# Staphylococcal nuclease domain-containing protein 1 (SND1), Homo sapiens (entries 1 to 283 of 1418)

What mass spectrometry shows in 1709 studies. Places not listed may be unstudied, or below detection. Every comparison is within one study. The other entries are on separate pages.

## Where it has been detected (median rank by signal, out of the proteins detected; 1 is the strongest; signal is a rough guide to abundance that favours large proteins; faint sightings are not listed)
* KMS-34 cells; rank 31 of 4700 (1 study)
* CHME3 cells; rank 29 of 3800 (1 study)
* 451Lu cells; rank 38 of 4000 (1 study)
* SaOS-2 cells; rank 46 of 5400 (2 studies, 33 to 58)
* WM239A cells; rank 56 of 7200 (1 study)
* MD55A3 cells; rank 63 of 7700 (1 study)
* kidney tubular epithelial cells; rank 72 of 9200 (1 study)
* pancreas; rank 45 of 3600 (6 studies, 39 to 410)
* SU.86.86 cells; rank 78 of 7900 (1 study)
* placenta barrier model; rank 76 of 7000 (1 study)
* N/TERT-1 keratinocytes; rank 76 of 6900 (1 study)
* low-grade serous ovarian cancer cells; rank 55 of 3400 (1 study)
* Tig120 fibroblasts; rank 56 of 3500 (1 study)
* Hs 578T cells; rank 72 of 5600 (2 studies, 66 to 78)
* mesangial cells; rank 80 of 6800 (1 study)
* GSC456 glioblastoma stem cells; rank 82 of 7000 (1 study)
* MEL202 R625G-DEG cells; rank 89 of 7900 (1 study)
* GAMG cells; rank 86 of 7000 (2 studies, 52 to 120)
* cultured cancer cells; rank 95 of 8300 (1 study)
* RPMI-8226 cells; rank 73 of 4900 (3 studies, 41 to 300)
* PL-21 cells; rank 80 of 5700 (1 study)
* WM-266-4 cells; rank 53 of 2500 (1 study)
* NCI-H929 cells; rank 99 of 8500 (1 study)
* LS180 cells; rank 110 of 11000 (1 study)
* SCC13 cells; rank 71 of 4400 (1 study)
* bladder cancer cell lines; rank 76 of 4900 (1 study)
* myospheres; rank 55 of 2500 (1 study)
* SK-N-SH cells (Homo sapiens with Severe acute respiratory syndrome coronavirus 2); rank 77 of 4600 (1 study)
* SNU-C5 cells (Homo sapiens with Escherichia coli); rank 110 of 9100 (1 study)
* U251 cells; rank 85 of 5400 (3 studies, 84 to 200)
* TT cells; rank 100 of 8100 (1 study)
* HFFF-TERT fibroblasts (Homo sapiens with Human betaherpesvirus 5); rank 98 of 7000 (2 studies, 92 to 100)
* H4 cells; rank 85 of 5100 (1 study)
* UPMM3 cells; rank 68 of 3200 (1 study)
* pericytes; rank 97 of 6500 (1 study)
* SK-MEL-28 cells; rank 100 of 7000 (2 studies, 56 to 150)
* SNU-C5 cells; rank 110 of 8000 (1 study)
* HepAD38 cells; rank 82 of 4400 (1 study)
* fibroblasts (Homo sapiens with human cytomegalovirus); rank 100 of 6600 (1 study)
* RERF-LC-KJ cells; rank 71 of 3300 (1 study)
* KBM-7 cells; rank 110 of 7500 (1 study)
* NCM460 cells; rank 47 of 1300 (1 study)
* lymphoblastoid cells; rank 78 of 3600 (2 studies, 63 to 92)
* HL-60 cells; rank 88 of 4600 (6 studies, 47 to 420)
* CHP-212 cells; rank 57 of 1900 (1 study)
* NCH82 cells; rank 68 of 2600 (1 study)
* valve interstitial cells; rank 120 of 7600 (1 study)
* U1 cells (Homo sapiens with Human immunodeficiency virus 1); rank 110 of 6400 (1 study)
* TEX cells; rank 110 of 6800 (1 study)
* HFFF-TERT fibroblasts (Homo sapiens with human cytomegalovirus); rank 100 of 5800 (1 study)
* acute myeloid leukemia cells; rank 89 of 4300 (1 study)
* OMM2.3 cells; rank 78 of 3300 (1 study)
* MDA-MB-468 cells; rank 100 of 5600 (5 studies, 76 to 330)
* mesenchymal stem cells; rank 95 of 4800 (4 studies, 60 to 580)
* WPMY-1 cells; rank 76 of 3100 (1 study)
* osteoblasts; rank 120 of 7100 (1 study)
* A549-hACE2 cells; rank 120 of 6700 (1 study)
* H226 cells; rank 79 of 3100 (1 study)
* Huh7 cells (Homo sapiens with Severe acute respiratory syndrome coronavirus 2); rank 110 of 5900 (2 studies, 65 to 150)
* MDA-MB-435 cells; rank 64 of 2000 (1 study)
* fibroblasts (Homo sapiens with Human betaherpesvirus 5); rank 120 of 6900 (1 study)
* urothelial tumoroids; rank 88 of 3800 (1 study)
* MOLT-4 cells; rank 110 of 5600 (2 studies, 74 to 140)
* iPS cells; rank 83 of 3400 (5 studies, 65 to 300)
* A549 cells (Homo sapiens with Human adenovirus C serotype 5); rank 110 of 5600 (1 study)
* UPMM2 cells; rank 79 of 3000 (1 study)
* RS4;11 cells; rank 110 of 5800 (1 study)
* SD-1 cells; rank 110 of 5700 (1 study)
* Mono-Mac-6 cells; rank 110 of 6000 (1 study)
* Huh7 cells (Homo sapiens with MERS coronavirus); rank 120 of 6900 (1 study)
* DAOY cells; rank 110 of 5900 (2 studies, 66 to 160)
* pancreatic neuroendocrine neoplasm; rank 120 of 7000 (1 study)
* BJ-5ta cells; rank 120 of 6400 (1 study)
* HFFF2 cells (Homo sapiens with Human betaherpesvirus 5); rank 120 of 6800 (1 study)
* TIG-3 cells; rank 120 of 6700 (1 study)
* A549-hACE2 cells (Homo sapiens with Severe acute respiratory syndrome coronavirus 2); rank 120 of 6700 (1 study)
* A-498 cells; rank 110 of 5300 (2 studies, 100 to 110)
* HFFF-TERT fibroblasts (Homo sapiens with Vaccinia virus); rank 130 of 6900 (2 studies, 120 to 140)
* trophoblast stem cells; rank 110 of 5200 (2 studies, 79 to 140)
* iris; rank 80 of 2800 (1 study)
* cartilage chondrocytes; rank 85 of 3100 (1 study)
* Flp-In T-REx 293 cells; rank 140 of 8300 (1 study)
* SW480 and SW620 cells; rank 93 of 3700 (1 study)
* urothelial tumor cells; rank 94 of 3700 (1 study)
* LNCaP cells; rank 110 of 5000 (8 studies, middle half 74 to 170)
* HCCLM3 cells; rank 120 of 5800 (1 study)
* cancer-associated fibroblasts; rank 130 of 6700 (2 studies, 94 to 160)
* MCF7 and T47D cells; rank 140 of 7400 (1 study)
* HFFF-TERT fibroblasts; rank 130 of 6900 (2 studies, 120 to 140)
* CD34+ hematopoietic stem/progenitor cells; rank 130 of 7000 (1 study)
* HK-2 cells (Homo sapiens with Severe acute respiratory syndrome coronavirus 2); rank 110 of 4300 (1 study)
* MNT-1 cells; rank 120 of 5800 (2 studies, 30 to 220)
* dermal microvascular endothelial cells; rank 130 of 6700 (2 studies, 120 to 150)
* WI-38 cells; rank 83 of 2500 (1 study)
* RC-K8 cells; rank 150 of 7800 (1 study)
* DKFZ-BT40 cells; rank 120 of 5600 (1 study)
* VM-Cub-1 cells; rank 82 of 2400 (1 study)
* luminal progenitor cells; rank 130 of 5800 (1 study)
* pericytes (Homo sapiens with Human immunodeficiency virus 1 with Severe acute respiratory syndrome coronavirus 2); rank 140 of 6500 (1 study)
* PSN1 cells; rank 160 of 8900 (1 study)
* lentoid bodies; rank 160 of 8700 (1 study)
* pancreatic islets; rank 120 of 4700 (3 studies, 47 to 190)
* retinal pigment epithelium; rank 150 of 7100 (1 study)
* H9 embryonic stem cells; rank 120 of 4600 (1 study)
* dental pulp stem cells; rank 120 of 4400 (1 study)
* 1BR3-hTERT cells; rank 150 of 7400 (1 study)
* OVSAHO cells; rank 120 of 5000 (1 study)
* brain microvascular endothelial cells; rank 120 of 4900 (5 studies, 110 to 380)
* N/TERT keratinocytes; rank 120 of 4700 (1 study)
* THP-1 macrophages (Homo sapiens with Vaccinia virus); rank 150 of 7200 (1 study)
* SiHa cells (Homo sapiens with Human papillomavirus type 16); rank 110 of 3900 (1 study)
* UT-7 cells; rank 140 of 5900 (1 study)
* HFFF2 cells; rank 140 of 6700 (1 study)
* astrocytes (Homo sapiens with Severe acute respiratory syndrome coronavirus 2); rank 130 of 5600 (1 study)
* DKFZ-BT66 cells; rank 140 of 5700 (1 study)
* embryoid bodies; rank 150 of 7200 (1 study)
* OCI-Ly1 cells; rank 160 of 7900 (1 study)
* fibroblasts (Homo sapiens with Murine respirovirus); rank 160 of 7300 (1 study)
* LNCaP AI cells; rank 150 of 6700 (1 study)
* bone marrow plasma cells; rank 130 of 4900 (2 studies, 46 to 210)
* renal proximal tubular epithelial cells (Homo sapiens with BK polyomavirus); rank 160 of 7500 (1 study)
* astrocytes (Homo sapiens with Human immunodeficiency virus 1 with Severe acute respiratory syndrome coronavirus 2); rank 140 of 5600 (1 study)
* Ewing sarcoma xenograft tumors (Homo sapiens with Mus musculus); rank 140 of 5600 (1 study)
* renal proximal tubular epithelial cells; rank 160 of 7500 (1 study)
* melanoma; rank 160 of 7300 (3 studies, 150 to 250)
* MRC-5 cells (Homo sapiens with Simian adenovirus Y25 with Severe acute respiratory syndrome coronavirus 2); rank 140 of 5900 (1 study)
* RKO cells; rank 140 of 5200 (9 studies, middle half 110 to 170)
* UPMD2 cells; rank 100 of 3200 (1 study)
* Huh7 cells (Homo sapiens with SARS coronavirus); rank 150 of 6500 (1 study)
* EOL-1 cells; rank 140 of 5900 (1 study)
* BT-549 cells; rank 140 of 5900 (4 studies, 100 to 570)
* Caco-2 cells (Homo sapiens with Severe acute respiratory syndrome coronavirus 2); rank 130 of 5100 (4 studies, 88 to 240)
* KG-1 cells; rank 150 of 6000 (1 study)
* U-87 MG cells; rank 140 of 5200 (4 studies, 85 to 170)
* cancer cell lines; rank 160 of 6900 (2 studies, 120 to 190)
* pericytes (Homo sapiens with Severe acute respiratory syndrome coronavirus 2); rank 150 of 6500 (1 study)
* CuFi-5 cells; rank 120 of 3700 (1 study)
* 92-1 cells; rank 100 of 2900 (1 study)
* olfactory neuroepithelial cells; rank 100 of 2900 (1 study)
* OKF6/TERT1 cells; rank 120 of 4100 (1 study)
* exocrine pancreas parenchyma; rank 96 of 2500 (1 study)
* K029A cells; rank 160 of 6600 (1 study)
* PC-3 cells; rank 150 of 5800 (10 studies, middle half 120 to 210)
* SW1710 cells; rank 98 of 2500 (1 study)
* tumor; rank 150 of 6200 (1 study)
* HEK293T cells (Homo sapiens with Severe acute respiratory syndrome coronavirus 2); rank 140 of 5200 (1 study)
* NALM-6 cells; rank 180 of 8100 (1 study)
* iPSC-derived astrocytes (Homo sapiens with JC polyomavirus); rank 170 of 7600 (1 study)
* KCNR cells; rank 180 of 8700 (1 study)
* A549 cells (Homo sapiens with Influenza A virus); rank 170 of 7100 (4 studies, 95 to 420)
* enteroids; rank 160 of 6300 (1 study)
* H1792 cells; rank 110 of 2900 (1 study)
* VL-17A cells; rank 160 of 6100 (1 study)
* iPSC-derived cardioids; rank 140 of 4600 (1 study)
* bone marrow mesenchymal stem cells; rank 130 of 4000 (3 studies, 110 to 400)
* MM6 cells; rank 160 of 5900 (1 study)
* PLB-985 cells; rank 160 of 5900 (1 study)
* giant cell tumor of bone cells; rank 170 of 7000 (1 study)
* fibroblasts; rank 150 of 5700 (6 studies, 130 to 250)
* KYSE-270 cells; rank 180 of 8300 (1 study)
* skeletal muscle myotubes; rank 120 of 3400 (2 studies, 74 to 160)
* exocrine pancreas; rank 160 of 5800 (2 studies, 140 to 180)
* HCA2 fibroblasts; rank 91 of 2000 (1 study)
* U-937 cells; rank 140 of 4900 (7 studies, 100 to 400)
* SW1990 cells; rank 170 of 7000 (1 study)
* SW1463 cells; rank 190 of 8600 (1 study)
* SIG-M5 cells; rank 160 of 5800 (1 study)
* low-density neutrophils; rank 120 of 3200 (1 study)
* NCI-H1568 cells; rank 180 of 7200 (1 study)
* ME-1 cells; rank 160 of 5800 (1 study)
* NCI-H660 cells; rank 210 of 9500 (1 study)
* prostate tumor orthograft (Homo sapiens with Mus musculus); rank 120 of 3000 (1 study)
* liver sinusoidal endothelial cells; rank 180 of 6800 (1 study)
* MAST109 cells; rank 200 of 8700 (1 study)
* pancreatic duct-like organoids; rank 150 of 5200 (2 studies, 130 to 180)
* Burkitt lymphoma tumor; rank 150 of 4900 (1 study)
* urothelial cells (Homo sapiens with BK polyomavirus); rank 190 of 7500 (1 study)
* Hep3B2.1-7 cells; rank 180 of 6600 (1 study)
* hepatic stellate cells; rank 170 of 6400 (1 study)
* ACH-3P cells; rank 110 of 2600 (1 study)
* MM.1S cells; rank 160 of 5600 (8 studies, middle half 86 to 220)
* T-ALL cells; rank 150 of 4800 (2 studies, 150 to 160)
* C-28/I2 cells; rank 140 of 3800 (1 study)
* hTERT RPE-1 cells; rank 180 of 7100 (3 studies, 180 to 330)
* HUVEC-CS cells; rank 170 of 5900 (1 study)
* A549 cells (Homo sapiens with Simian adenovirus Y25 with Severe acute respiratory syndrome coronavirus 2); rank 180 of 6400 (1 study)
* urothelial cells; rank 190 of 7500 (1 study)
* hESC-derived organoids; rank 190 of 7200 (1 study)
* Mast97 cells; rank 210 of 8700 (1 study)
* LS1034 cells; rank 200 of 7900 (1 study)
* SCaBER cells; rank 160 of 5400 (1 study)
* astrocytes; rank 140 of 4000 (3 studies, 100 to 290)
* stem cell-derived cerebral organoids; rank 170 of 5600 (1 study)
* proximal tubular epithelial cells; rank 180 of 6400 (1 study)
* dermal lymphatic endothelial cells; rank 150 of 4600 (1 study)
* A673 cells; rank 180 of 5900 (2 studies, 160 to 190)
* cholangiocytes; rank 200 of 7500 (1 study)
* BxPC-3 cells; rank 130 of 3300 (3 studies, 130 to 200)
* osteosarcoma cells; rank 190 of 7100 (1 study)
* SKM-1 cells; rank 180 of 6000 (1 study)
* A549 cells (Homo sapiens with Influenza B virus); rank 170 of 5300 (1 study)
* HBLAK cells; rank 110 of 2400 (1 study)
* JJN-3 cells; rank 220 of 8400 (1 study)
* mature monocyte-derived dendritic cells (Homo sapiens with human herpesvirus 2); rank 140 of 3800 (1 study)
* CD34+ bone marrow cells; rank 150 of 4100 (1 study)
* AC16 cells (Homo sapiens with Severe acute respiratory syndrome coronavirus 2); rank 160 of 4400 (1 study)
* peripheral blood mononuclear cells; rank 180 of 5900 (5 studies, 100 to 640)
* ML-2 cells; rank 180 of 5800 (1 study)
* skin fibroblasts; rank 150 of 3900 (10 studies, middle half 82 to 160)
* naive pluripotent stem cells; rank 160 of 4300 (1 study)
* cervical squamous cell carcinoma cells; rank 190 of 6300 (1 study)
* bone marrow stromal stem cells; rank 150 of 3700 (1 study)
* SU-DIPGXIII cells; rank 120 of 2600 (1 study)
* myoblasts (Homo sapiens with Zika virus); rank 140 of 3300 (1 study)
* C1R cells; rank 110 of 2200 (1 study)
* SF188 cells; rank 130 of 2800 (1 study)
* granulosa cells; rank 150 of 4000 (4 studies, 100 to 190)
* 3D bone model; rank 140 of 3300 (1 study)
* tumor pericytes; rank 180 of 5600 (1 study)
* HaCaT cells (Homo sapiens with Human alphaherpesvirus 1); rank 190 of 5800 (1 study)
* mature monocyte-derived dendritic cells (Homo sapiens with human herpesvirus 1); rank 150 of 3800 (1 study)
* HCC827 cells; rank 170 of 4500 (2 studies, 160 to 170)
* D283 Med cells; rank 240 of 9600 (1 study)
* SUM159PT cells; rank 180 of 5600 (6 studies, 82 to 450)
* Huh1 cells; rank 190 of 5900 (2 studies, 100 to 280)
* NCI-H838 cells; rank 140 of 3100 (1 study)
* prostate tumor xenograft; rank 97 of 1500 (1 study)
* SK-MEL-2 cells; rank 200 of 6600 (1 study)
* A549-ACE2 cells; rank 190 of 5700 (3 studies, 87 to 280)
* breast cell lines; rank 120 of 2300 (1 study)
* Kasumi-1 cells; rank 170 of 4500 (3 studies, 140 to 190)
* KURAMOCHI cells; rank 180 of 5100 (1 study)
* peripheral blood leukemia cells; rank 190 of 5600 (3 studies, 170 to 230)
* HFF-1 cells (Homo sapiens with Human betaherpesvirus 5); rank 180 of 5100 (1 study)
* SUIT-2.028 cells; rank 110 of 1700 (1 study)
* NUGC-4 cells; rank 120 of 2300 (1 study)
* ERα-CALUX cells; rank 180 of 4700 (1 study)
* HFE145 cells; rank 130 of 2400 (1 study)
* EA.hy926 cells; rank 230 of 7900 (2 studies, 210 to 250)
* Hs 766T cells; rank 130 of 2400 (2 studies, 110 to 140)
* ovarian clear cell carcinoma cells; rank 200 of 6100 (1 study)
* COR-L24 cells; rank 240 of 8500 (1 study)
* OCI-AML3 cells; rank 170 of 4300 (3 studies, 140 to 430)
* SW48 cells; rank 150 of 3400 (1 study)
* meibomian gland carcinoma cells; rank 160 of 3800 (1 study)
* T-REx-293 cells; rank 220 of 7100 (2 studies, 180 to 270)
* OCI-AML2 cells; rank 190 of 5200 (2 studies, 170 to 220)
* chorionic villi; rank 90 of 1100 (2 studies, 74 to 100)
* trophectoderm stem cells; rank 150 of 3000 (1 study)
* NB4 cells; rank 190 of 4900 (2 studies, 140 to 230)
* oral squamous cell carcinoma tissue; rank 110 of 1700 (1 study)
* Caki-1 cells; rank 130 of 2200 (3 studies, 120 to 400)
* H441 cells; rank 230 of 7600 (3 studies, 220 to 380)
* PNT1A cells; rank 200 of 5300 (1 study)
* gastric cancer cell lines; rank 230 of 7500 (1 study)
* SGBS preadipocytes; rank 140 of 2600 (1 study)
* A549 cells; rank 210 of 6200 (33 studies, middle half 160 to 350)
* A549-ACE2 cells (Homo sapiens with Severe acute respiratory syndrome coronavirus 2); rank 200 of 5700 (3 studies, 97 to 300)
* U2OS cells; rank 190 of 4800 (20 studies, middle half 150 to 370)
* HPNE cells; rank 190 of 4900 (1 study)
* A549 cells (Homo sapiens with Severe acute respiratory syndrome coronavirus 2); rank 170 of 4100 (4 studies, 120 to 300)
* ACHN cells; rank 160 of 3400 (1 study)
* HEL92.1.7 cells; rank 210 of 5800 (1 study)
* 1321N1 cells; rank 280 of 11000 (1 study)
* RH36 cells; rank 180 of 4300 (1 study)
* aortic endothelial cells; rank 220 of 6100 (2 studies, 120 to 310)
* GP2d cells; rank 220 of 6200 (1 study)
* medulloblastoma tumor; rank 250 of 8300 (1 study)
* Hs68 cells; rank 94 of 1200 (1 study)
* OCI-AML5 cells; rank 210 of 5900 (1 study)
* iPSC-derived cardiac cells; rank 230 of 6800 (1 study)
* synovial membrane; rank 230 of 7000 (1 study)
* craniopharyngioma; rank 170 of 3600 (1 study)
* SNU-423 cells; rank 230 of 6600 (1 study)
* RD cells (Homo sapiens with Enterovirus A71); rank 140 of 2600 (1 study)
* 22Rv1 cells; rank 200 of 5100 (9 studies, middle half 110 to 230)
* OV231 cells; rank 240 of 7200 (1 study)
* SK-N-SH cells (Homo sapiens with West Nile virus); rank 160 of 3200 (1 study)
* internal thoracic artery endothelial cells; rank 160 of 3000 (1 study)
* induced pluripotent stem cells; rank 240 of 7000 (20 studies, middle half 150 to 300)
* JeKo-1 cells; rank 220 of 5500 (1 study)
* KM12L4a cells; rank 220 of 5600 (1 study)
* SK-N-SH cells (Homo sapiens with Japanese encephalitis virus); rank 170 of 3200 (1 study)